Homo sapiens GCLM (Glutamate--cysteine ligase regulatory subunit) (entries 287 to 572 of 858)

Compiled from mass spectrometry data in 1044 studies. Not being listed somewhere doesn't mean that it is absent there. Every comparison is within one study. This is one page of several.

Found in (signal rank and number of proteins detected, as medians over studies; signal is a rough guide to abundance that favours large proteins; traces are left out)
- 22Rv1 cells [no. 1900 of 5200 (7 studies, 750 to 3600)]
- nasal epithelium ALI culture [no. 1700 of 4300 (1 study)]
- brain organoids (Homo sapiens with Oropouche virus) [no. 1900 of 5200 (1 study)]
- cultured cancer cells [no. 2400 of 8300 (1 study)]
- SK-OV-3 cells [no. 1900 of 4800 (3 studies, 1300 to 2800)]
- Hs 578T cells [no. 2000 of 5600 (2 studies, 1700 to 2300)]
- JJN-3 cells [no. 2500 of 8400 (1 study)]
- renal proximal tubular epithelial cells (Homo sapiens with BK polyomavirus) [no. 2300 of 7500 (1 study)]
- renal proximal tubular epithelial cells [no. 2300 of 7500 (1 study)]
- HCT-15 cells [no. 2100 of 5900 (2 studies, 920 to 3200)]
- DAOY cells [no. 2100 of 5900 (2 studies, 620 to 3500)]
- soleus muscle [no. 1800 of 4700 (2 studies, 1400 to 2300)]
- bladder cancer cell lines [no. 1900 of 4900 (1 study)]
- bronchoalveolar lavage fluid [no. 1500 of 3200 (2 studies, 1000 to 2100)]
- NB4 cells [no. 2100 of 6000 (1 study)]
- Panc 10.05 cells [no. 2000 of 5500 (1 study)]
- keratinocytes [no. 1700 of 4100 (6 studies, 820 to 2600)]
- substantia nigra [no. 1900 of 5000 (2 studies, 1600 to 2300)]
- NCI-H1650 cells [no. 1600 of 3300 (1 study)]
- T-REx-293 cells [no. 2300 of 7100 (2 studies, 2000 to 2500)]
- MRC-5 cells [no. 1900 of 4700 (2 studies)]
- LP-1 cells [no. 2500 of 8100 (1 study)]
- HUVEC [no. 2200 of 6500 (5 studies, 1200 to 2700)]
- U-87 MG cells [no. 2300 of 7400 (3 studies, 2000 to 2600)]
- Huh7 cells (Homo sapiens with Severe acute respiratory syndrome coronavirus 2) [no. 2100 of 5900 (2 studies, 1100 to 3100)]
- HL-60 cells [no. 2000 of 5500 (4 studies, 770 to 2900)]
- SNU-C5 cells (Homo sapiens with Escherichia coli) [no. 2600 of 9100 (1 study)]
- giant cell tumor of bone cells [no. 2300 of 7000 (1 study)]
- KARPAS-45 cells [no. 1600 of 3400 (1 study)]
- HK-2 cells (Homo sapiens with Severe acute respiratory syndrome coronavirus 2) [no. 1800 of 4300 (1 study)]
- olfactory neuroepithelial cells [no. 1500 of 2900 (1 study)]
- adipose-derived stem cells [no. 1500 of 3100 (1 study)]
- liver endothelial cells [no. 2600 of 8400 (1 study)]
- adrenal gland [no. 2300 of 6900 (2 studies, 2100 to 2500)]
- cardiac endothelial cells [no. 2600 of 8400 (1 study)]
- RD cells (Homo sapiens with Enterovirus A71) [no. 1400 of 2600 (1 study)]
- 3D bone model [no. 1600 of 3300 (1 study)]
- A375 cells [no. 2200 of 5900 (14 studies, middle half 1500 to 2400)]
- iPSC-derived astrocytes (Homo sapiens with JC polyomavirus) [no. 2500 of 7600 (1 study)]
- SUIT-2 cells [no. 1400 of 2500 (1 study)]
- OE33 cells [no. 1900 of 4600 (2 studies, 1300 to 2500)]
- HepG2 cells [no. 2200 of 5800 (21 studies, middle half 1700 to 2700)]
- PC-3 cells [no. 2300 of 6400 (9 studies, middle half 2100 to 2400)]
- hippocampus [no. 1900 of 4700 (2 studies, 1700 to 2100)]
- KG-1a cells [no. 2200 of 6000 (1 study)]
- PL45 cells [no. 1400 of 2500 (1 study)]
- Huh7 cells (Homo sapiens with Dengue virus) [no. 1200 of 1800 (1 study)]
- OPM-2 cells [no. 2600 of 8100 (1 study)]
- NT2-D1 cells [no. 2000 of 4800 (1 study)]
- Caco-2 cells [no. 2400 of 6800 (3 studies, 2200 to 3400)]
- LOUCY cells [no. 1700 of 3600 (1 study)]
- anterior lens capsule [no. 2100 of 5500 (1 study)]
- NCI-H660 cells [no. 2800 of 9500 (1 study)]
- PL-21 cells [no. 2200 of 5700 (1 study)]
- SNU-C5 cells [no. 2600 of 8000 (1 study)]
- RPE1 cells [no. 1800 of 3800 (4 studies, 1600 to 1900)]
- skin [no. 2000 of 4700 (1 study)]
- RD cells [no. 2500 of 7700 (2 studies, 1700 to 3400)]
- mobilized peripheral blood CD34+ cells [no. 2600 of 8300 (1 study)]
- SU.86.86 cells [no. 2600 of 7900 (1 study)]
- gastric cancer cell lines [no. 2500 of 7500 (1 study)]
- HSB-2 cells [no. 1700 of 3300 (1 study)]
- A2780 cells [no. 2500 of 7300 (3 studies, 1400 to 3500)]
- ovarian clear cell carcinoma cells [no. 2300 of 6100 (1 study)]
- liver sinusoidal endothelial cells [no. 2400 of 6800 (1 study)]
- valve interstitial cells [no. 2500 of 7600 (1 study)]
- jejunal enteroids [no. 2400 of 6700 (1 study)]
- P12-ICHIKAWA cells [no. 1700 of 3300 (1 study)]
- germinal vesicle oocytes [no. 2300 of 6000 (1 study)]
- medulloblastoma tumor [no. 2700 of 8300 (1 study)]
- low-grade serous ovarian carcinoma cell lines [no. 2200 of 5500 (1 study)]
- SET-2 cells [no. 2300 of 5900 (1 study)]
- fibroblasts (Homo sapiens with Human betaherpesvirus 5) [no. 2500 of 6900 (1 study)]
- SW48 cells [no. 1700 of 3400 (1 study)]
- trophoblast stem cells [no. 2200 of 5200 (2 studies, 1600 to 2700)]
- bronchial epithelial cells [no. 2000 of 4600 (2 studies, 1800 to 2300)]
- bone marrow mesenchymal stromal cells [no. 2100 of 4800 (2 studies, 1800 to 2400)]
- liver metastasis [no. 2500 of 7000 (1 study)]
- brown adipocytes [no. 1700 of 3100 (1 study)]
- telencephalic organoids [no. 2300 of 5900 (1 study)]
- intestinal epithelial cell monolayers [no. 2200 of 5500 (1 study)]
- trophectoderm stem cells [no. 1600 of 3000 (1 study)]
- adipocytes [no. 1800 of 3700 (2 studies, 1500 to 2200)]
- pancreas [no. 2400 of 6300 (2 studies)]
- OCI cells [no. 1600 of 2900 (1 study)]
- lung [no. 2300 of 5800 (5 studies, 1800 to 3100)]
- alveolar type 2 epithelial cells [no. 1500 of 2600 (1 study)]
- leukemic stem/progenitor cells [no. 2700 of 7800 (1 study)]
- dermal lymphatic endothelial cells [no. 2100 of 4600 (1 study)]
- CD8+ T cells [no. 1500 of 2500 (2 studies, 1200 to 1900)]
- Huh-7 Lunet cells [no. 1600 of 2700 (1 study)]
- jejunal mucosa [no. 2400 of 6400 (1 study)]
- myoblasts [no. 1800 of 3400 (1 study)]
- placental villi (Homo sapiens with Zika virus) [no. 1700 of 3200 (1 study)]
- tumor pericytes [no. 2300 of 5600 (1 study)]
- lung tumor [no. 2100 of 4700 (5 studies, 1600 to 3800)]
- PLB-985 cells [no. 2400 of 5900 (1 study)]
- oral squamous cell carcinoma [no. 2100 of 4600 (1 study)]
- RPTEC/TERT1 cells [no. 1800 of 3300 (2 studies)]
- neural stem cells [no. 2800 of 8400 (2 studies, 2200 to 3400)]
- induced regulatory T cells [no. 1800 of 3500 (1 study)]
- A673 cells [no. 2400 of 5900 (2 studies, 2200 to 2500)]
- temporal cortex [no. 2100 of 4800 (2 studies, 1800 to 2400)]
- hepatocytes [no. 2000 of 4100 (5 studies, 1800 to 2200)]
- embryoid bodies [no. 2600 of 7200 (1 study)]
- MO3.13 cells [no. 1700 of 3200 (1 study)]
- OCI-AML2 cells [no. 2200 of 5200 (2 studies, 1900 to 2600)]
- WM239A cells [no. 2600 of 7200 (1 study)]
- KG-1 cells [no. 2400 of 6000 (1 study)]
- kidney [no. 1700 of 3200 (3 studies, 990 to 2700)]
- SK-N-BE(2)-C cells [no. 2100 of 4700 (1 study)]
- coronary artery smooth muscle cells [no. 1900 of 3800 (1 study)]
- LN-18 cells [no. 1500 of 2300 (1 study)]
- skin-derived mast cells [no. 2000 of 4100 (1 study)]
- SK-MEL-147 cells [no. 2800 of 8000 (1 study)]
- granulosa cells [no. 2000 of 4000 (4 studies, 1300 to 2300)]
- U1 cells (Homo sapiens with Human immunodeficiency virus 1) [no. 2500 of 6400 (1 study)]
- SeAx cells [no. 1800 of 3500 (1 study)]
- monocyte-derived macrophages [no. 2400 of 5800 (5 studies, 2200 to 4200)]
- podocytes [no. 1600 of 2700 (2 studies, 1200 to 2000)]
- pancreatic islets [no. 2100 of 4700 (3 studies, 1900 to 2600)]
- HPAC cells [no. 2000 of 4300 (2 studies, 1300 to 2800)]
- ovarian carcinoma [no. 2100 of 4400 (1 study)]
- NCI-H23 cells [no. 2300 of 5400 (2 studies, 1100 to 3500)]
- sperm [no. 2200 of 5000 (4 studies, 970 to 2900)]
- PEER cells [no. 1800 of 3400 (1 study)]
- monocyte-derived mature dendritic cells (Homo sapiens with Human alphaherpesvirus 1) [no. 2000 of 3900 (1 study)]
- T47D cells [no. 2300 of 5300 (2 studies, 1700 to 3000)]
- colorectal tumor [no. 2600 of 6600 (2 studies, 1200 to 4000)]
- temporal artery [no. 2100 of 4200 (1 study)]
- parietal cortex [no. 1900 of 3700 (1 study)]
- Tig120 fibroblasts [no. 1900 of 3500 (1 study)]
- cytotrophoblast progenitor cells [no. 1700 of 2900 (1 study)]
- sonicate fluid [no. 1700 of 2700 (1 study)]
- OCI-Ly1 cells [no. 2900 of 7900 (1 study)]
- circulating osteoprogenitor cells [no. 1700 of 2900 (1 study)]
- THP-1 macrophages [no. 2300 of 4900 (7 studies, 2200 to 3100)]
- ERα-CALUX cells [no. 2200 of 4700 (1 study)]
- CCRF-CEM cells [no. 2000 of 3600 (1 study)]
- colorectal adenoma [no. 2300 of 5200 (2 studies, 2000 to 2700)]
- Ishikawa cells [no. 2400 of 5400 (2 studies, 1700 to 3100)]
- RS4;11 cells [no. 2500 of 5800 (1 study)]
- IMR-90 cells [no. 2800 of 7500 (1 study)]
- monocyte-derived mature dendritic cells (Homo sapiens with Human alphaherpesvirus 2) [no. 2000 of 3900 (1 study)]
- MOLT-4 cells [no. 2400 of 5600 (2 studies, 2100 to 2700)]
- monocytes [no. 1600 of 2300 (1 study)]
- HBEC3-KT cells [no. 2200 of 4600 (1 study)]
- HGEK-16 gingival keratinocytes (Homo sapiens with Aggregatibacter actinomycetemcomitans) [no. 1900 of 3300 (1 study)]
- hepatic progenitor cells [no. 1900 of 3400 (1 study)]
- cerebellum [no. 2000 of 3700 (1 study)]
- U937 cells [no. 2400 of 5400 (6 studies, 1700 to 2600)]
- colorectal cancer organoids [no. 2600 of 6200 (3 studies, 2000 to 2900)]
- MCF-7 cells [no. 2600 of 6400 (19 studies, middle half 2200 to 3500)]
- mature monocyte-derived dendritic cells (Homo sapiens with human herpesvirus 1) [no. 2000 of 3800 (1 study)]
- PNT1A cells [no. 2400 of 5300 (1 study)]
- myoblasts (Homo sapiens with Zika virus) [no. 1900 of 3300 (1 study)]
- induced hepatocytes [no. 2500 of 5900 (1 study)]
- GP2d cells [no. 2600 of 6200 (1 study)]
- Merkel cell carcinoma xenograft tumor (Homo sapiens with Mus musculus) [no. 3400 of 11000 (1 study)]
- transplanted colon organoids [no. 2300 of 4700 (1 study)]
- iPSC-derived macrophages [no. 2400 of 5300 (3 studies, 1200 to 2900)]
- SK-N-SH cells (Homo sapiens with Severe acute respiratory syndrome coronavirus 2) [no. 2300 of 4600 (1 study)]
- RPMI-8226 cells [no. 2600 of 6200 (2 studies, 2300 to 2900)]
- colon mucosa [no. 2100 of 4000 (2 studies, 1100 to 3100)]
- patient-derived tumoroids [no. 2700 of 6600 (1 study)]
- cartilage chondrocytes [no. 1800 of 3100 (1 study)]
- placental villi [no. 1900 of 3200 (1 study)]
- organotypic epidermis [no. 2700 of 6700 (1 study)]
- mature monocyte-derived dendritic cells [no. 2100 of 3800 (1 study)]
- frontal cortex [no. 2400 of 5300 (2 studies, 1700 to 3100)]
- WPMY-1 cells [no. 1900 of 3100 (1 study)]
- tear fluid [no. 1900 of 3100 (2 studies, 1700 to 2000)]
- SW620 cells [no. 2700 of 6700 (4 studies, 2100 to 3600)]
- prefrontal cortex [no. 3100 of 8500 (1 study)]
- 2102Ep cells [no. 1900 of 3200 (1 study)]
- COR-L24 cells [no. 3100 of 8500 (1 study)]
- MV4-11 cells [no. 2800 of 6700 (5 studies, 1600 to 3500)]
- kidney tubular epithelial cells [no. 3200 of 9200 (1 study)]
- THP-1 macrophages (Homo sapiens with Vaccinia virus) [no. 2900 of 7200 (1 study)]
- MOLM-13 cells [no. 2600 of 5800 (3 studies, 910 to 2800)]
- astrocytes [no. 2100 of 4000 (3 studies, 1600 to 3800)]
- tonsil [no. 2400 of 5000 (1 study)]
- NIH:OVCAR-3 cells [no. 2400 of 4900 (1 study)]
- MelJuSo cells [no. 2400 of 5000 (2 studies, 2300 to 2500)]
- CD4+ CAR-T cells [no. 2400 of 5100 (1 study)]
- gingival fibroblasts (Homo sapiens with Human alphaherpesvirus 1) [no. 2500 of 5200 (1 study)]
- SiHa cells (Homo sapiens with Human papillomavirus type 16) [no. 2100 of 3900 (1 study)]
- macrophages [no. 2100 of 3900 (1 study)]
- ME-1 cells [no. 2600 of 5800 (1 study)]
- memory T cells [no. 2600 of 5500 (1 study)]
- SK-N-BE(2) cells (Homo sapiens with Human alphaherpesvirus 3) [no. 2600 of 5600 (1 study)]
- HepAD38 cells [no. 2300 of 4400 (1 study)]
- induced pluripotent stem cells [no. 3100 of 7800 (12 studies, middle half 2400 to 3600)]
- SW1990 cells [no. 2900 of 7000 (1 study)]
- cervical squamous cell carcinoma cells [no. 2800 of 6300 (1 study)]
- 143B cells [no. 2400 of 4500 (1 study)]
- bone marrow mesenchymal progenitor cells [no. 2100 of 3500 (1 study)]
- Calu-3 cells [no. 3000 of 7400 (2 studies, 2100 to 4000)]
- mature monocyte-derived dendritic cells (Homo sapiens with human herpesvirus 2) [no. 2200 of 3800 (1 study)]
- HPDE cells [no. 1800 of 2500 (1 study)]
- EOL-1 cells [no. 2700 of 5900 (1 study)]
- cultured breast cell line [no. 2900 of 6900 (1 study)]
- TIG-3 cells [no. 2900 of 6700 (1 study)]
- iPSC-derived astrocytes [no. 2900 of 6900 (3 studies, 1600 to 2900)]
- prostate tumor orthograft (Homo sapiens with Mus musculus) [no. 1900 of 3000 (1 study)]
- OV231 cells [no. 3000 of 7200 (1 study)]
- HPAF-II cells [no. 2500 of 4900 (1 study)]
- BT-474 cells [no. 3200 of 8000 (2 studies, 2500 to 3800)]
- internal thoracic artery endothelial cells [no. 2000 of 3000 (1 study)]
- colon organoids [no. 3100 of 7500 (1 study)]
- monocyte-derived mature dendritic cells [no. 2200 of 3900 (1 study)]
- stem cell-derived cerebral organoids [no. 2700 of 5600 (1 study)]
- limbal epithelial stem cells [no. 2300 of 4100 (1 study)]
- craniopharyngioma [no. 2600 of 5300 (1 study)]
- bone marrow plasma cells [no. 2400 of 4400 (2 studies, 1800 to 3000)]
- Expi293F cells [no. 2100 of 3400 (1 study)]
- HK-2 cells [no. 2500 of 4600 (2 studies, 1800 to 3100)]
- OKF6/TERT1 cells [no. 2300 of 4100 (1 study)]
- VL-17A cells [no. 2900 of 6100 (1 study)]
- CA1 region of hippocampus [no. 2700 of 5300 (1 study)]
- MEL202 R625G-DEG cells [no. 3200 of 7900 (1 study)]
- H1975 cells [no. 2000 of 3000 (1 study)]
- CHME3 cells [no. 2300 of 3800 (1 study)]
- AMO-1 cells [no. 2700 of 5300 (1 study)]
- OCI-AML3 cells [no. 2400 of 4300 (3 studies, 2300 to 2700)]
- fibroblasts (Homo sapiens with Murine respirovirus) [no. 3200 of 7300 (1 study)]
- MUTZ-3 cells [no. 2400 of 4200 (1 study)]
- head and neck squamous cell carcinoma tumor [no. 3500 of 9200 (1 study)]
- lung adenocarcinoma cells [no. 3100 of 7100 (2 studies, 2800 to 3500)]
- medulla oblongata [no. 2000 of 2900 (1 study)]
- medulloblastoma [no. 3300 of 7700 (2 studies, 2600 to 3900)]
- hepatic stellate cells [no. 3000 of 6400 (1 study)]
- white matter [no. 2700 of 5200 (2 studies, 2200 to 3200)]
- SIG-M5 cells [no. 2800 of 5800 (1 study)]
- KM12C cells [no. 3100 of 6800 (1 study)]
- meninges [no. 2100 of 3100 (1 study)]
- embryonic stem cells [no. 3500 of 9000 (3 studies, 3000 to 4100)]
- ARPE-19 cells [no. 3100 of 6600 (2 studies, 2700 to 3500)]
- occipital artery [no. 2400 of 4200 (1 study)]
- HGEK-16 gingival keratinocytes (Homo sapiens with Aggregatibacter aphrophilus) [no. 2200 of 3300 (1 study)]
- Ramos cells [no. 2800 of 5500 (4 studies, 2700 to 3700)]
- DKFZ-BT66 cells [no. 2900 of 5700 (1 study)]
- bone marrow stromal stem cells [no. 2300 of 3700 (1 study)]
- LM2 cells [no. 3300 of 7400 (1 study)]
- melanoma [no. 3300 of 7400 (2 studies, 1900 to 4600)]
- Calu-3 cells (Homo sapiens with Severe acute respiratory syndrome coronavirus 2) [no. 3300 of 7400 (3 studies, 2100 to 3300)]
- Huh7 xenograft tumor (Homo sapiens with Mus musculus) [no. 2500 of 4400 (1 study)]
- breast [no. 2900 of 5900 (3 studies, 1500 to 3300)]
- double-positive cells [no. 2900 of 5800 (1 study)]
- cerebral organoids [no. 3200 of 7200 (4 studies, 2500 to 4300)]
- 293T cells [no. 3300 of 7600 (1 study)]
- 293T cells (Homo sapiens with Severe acute respiratory syndrome coronavirus 2) [no. 3300 of 7600 (1 study)]
- iPSC-derived endothelial cells [no. 3100 of 6700 (1 study)]
- high-grade glioma [no. 2600 of 4600 (1 study)]
- aortic valve [no. 2400 of 3800 (1 study)]
- naive pluripotent stem cells [no. 2500 of 4300 (1 study)]
- HSMM-C3 cells [no. 2500 of 4100 (1 study)]
- testis [no. 2900 of 5700 (1 study)]
- cancer cell lines [no. 3200 of 6900 (2 studies, 3100 to 3400)]
- iPSC-derived midbrain dopaminergic neurons [no. 3200 of 6800 (2 studies, 3100 to 3300)]
- Kasumi-1 cells [no. 2800 of 5000 (2 studies, 2300 to 3200)]
- UPMD2 cells [no. 2200 of 3200 (1 study)]
- HMC3 cells [no. 3500 of 8100 (2 studies, 2400 to 4600)]
- ABC-1 cells [no. 2300 of 3300 (1 study)]
- MD55A3 cells [no. 3400 of 7700 (1 study)]
- ovarian tumor [no. 3400 of 7300 (3 studies, 3000 to 3500)]
- Capan-2 cells [no. 2400 of 3700 (2 studies, 1700 to 3100)]
- honeycomb cyst airway [no. 2300 of 3500 (1 study)]
- peripheral blood leukemia cells [no. 3000 of 5600 (3 studies, 2900 to 3500)]
- iPSC-derived neurons [no. 3400 of 7400 (4 studies, 2800 to 4600)]
- C-28/I2 cells [no. 2500 of 3800 (1 study)]
- premotor cortex [no. 2500 of 3700 (1 study)]
- mesangial cells [no. 3300 of 6800 (1 study)]
- GSC456 glioblastoma stem cells [no. 3400 of 7000 (1 study)]
- MDA-MB-231-LM2 cells [no. 3000 of 5600 (1 study)]
- SW480 and SW620 cells [no. 2500 of 3700 (1 study)]
- ileum [no. 2400 of 3500 (1 study)]
- neurons [no. 3100 of 5800 (1 study)]
- peripheral blood leukocytes [no. 2600 of 4100 (1 study)]
- induced neurons [no. 3600 of 7600 (3 studies, 3600 to 4000)]
- PEO1 cells [no. 3300 of 6300 (1 study)]
- MM.1S cells [no. 3300 of 6400 (6 studies, 2600 to 4300)]
- kidney tubulointerstitium [no. 3400 of 6800 (1 study)]
- colon goblet cells [no. 3400 of 6800 (1 study)]
- patient-derived glioblastoma cells [no. 2700 of 4100 (1 study)]
- SNU-423 cells [no. 3400 of 6600 (1 study)]